# CELE_F39H2.3 (Aminomethyltransferase folate-binding domain-containing protein) in Caenorhabditis elegans

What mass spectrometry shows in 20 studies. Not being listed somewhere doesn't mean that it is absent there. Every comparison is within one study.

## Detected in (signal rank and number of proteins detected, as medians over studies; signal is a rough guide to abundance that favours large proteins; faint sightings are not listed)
dauer larva | rank 990 of 3100 (1 study)
whole animal | rank 1300 of 4700 (4 studies, 860 to 2400)
young adult | rank 1400 of 5200 (2 studies)
larva | rank 1300 of 3300 (1 study)
whole body | rank 1700 of 5100 (5 studies, 1000 to 1900)
whole organism | rank 1600 of 4100 (6 studies, 1200 to 2000)

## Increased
whole L1 larvae of Caenorhabditis elegans (wild type N2); UV-B (60 mJ/cm2, 6 h) vs mock treatment: 1.7x (n=5)
whole L1 larvae of Caenorhabditis elegans lin-52(n771) mutants; UV-B (60 mJ/cm2, 6 h) vs mock treatment: 1.8x (n=5)

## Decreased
insoluble protein aggregates from Caenorhabditis elegans; day 6 vs day 0, wild type: 1.5x (n=3)